## Arabidopsis thaliana LSM5 (Sm-like protein LSM5)

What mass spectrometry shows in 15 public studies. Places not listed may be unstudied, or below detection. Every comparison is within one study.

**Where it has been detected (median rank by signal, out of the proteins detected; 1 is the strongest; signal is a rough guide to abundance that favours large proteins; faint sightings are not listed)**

embryo — #140 of 1900 (1 study)
leaf — #1500 of 3100 (2 studies, 1000 to 2000)
whole plant — #2700 of 4900 (3 studies, 2000 to 4200)
cultured cells — #2300 of 3500 (3 studies, 480 to 3100)
leaf epidermis — #2400 of 3700 (1 study)
seedling — #3200 of 6100 (3 studies, 2300 to 3600)

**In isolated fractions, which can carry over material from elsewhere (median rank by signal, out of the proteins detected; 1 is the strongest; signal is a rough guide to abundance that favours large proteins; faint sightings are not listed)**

cell suspension culture, soluble fraction — #1200 of 6000 (1 study)

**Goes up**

pNHP2 line vs wild type — leaves of 28-day-old Arabidopsis thaliana plants — 2× (n=3)